# XP_020944416.1 (14-3-3 protein zeta/delta isoform X1) in Sus scrofa

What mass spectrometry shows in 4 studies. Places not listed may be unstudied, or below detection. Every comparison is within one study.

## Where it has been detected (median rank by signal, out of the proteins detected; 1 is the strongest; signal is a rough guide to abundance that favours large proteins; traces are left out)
muscle satellite cells: #38 of 2700 (1 study)
maxillary alveolar bone: #75 of 430 (1 study)
mandibular alveolar bone: #77 of 400 (1 study)
heart: #190 of 1300 (2 studies, 180 to 190)
skeletal muscle: #220 of 1800 (2 studies)
skeletal muscle (thigh): #270 of 1700 (1 study)
skeletal muscle (upper arm): #300 of 1600 (1 study)
biceps femoris muscle: #340 of 910 (1 study)
triceps brachii muscle: #360 of 950 (1 study)

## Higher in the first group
DMD exon 52 deletion vs wild type, younger than 1 week [skeletal muscle of domestic pigs]: 1.9x (n=4)
DMD exon 52 deletion vs wild type, 4 months old [skeletal muscle of domestic pigs]: 2.2x (n=4)